NAA10, N(alpha)-acetyltransferase 10, NatA catalytic subunit in Chlorocebus sabaeus

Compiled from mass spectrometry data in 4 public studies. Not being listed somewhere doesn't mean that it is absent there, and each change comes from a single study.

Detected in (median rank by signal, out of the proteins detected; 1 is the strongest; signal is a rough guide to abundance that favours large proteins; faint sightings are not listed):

• Vero E6 cells [no. 310 of 5100 (2 studies, 200 to 420)]
• Vero E6 cells (Chlorocebus sabaeus with Severe acute respiratory syndrome coronavirus 2) [no. 700 of 4400 (3 studies, 190 to 1200)]
• COS-7 cells [no. 2800 of 7900 (1 study)]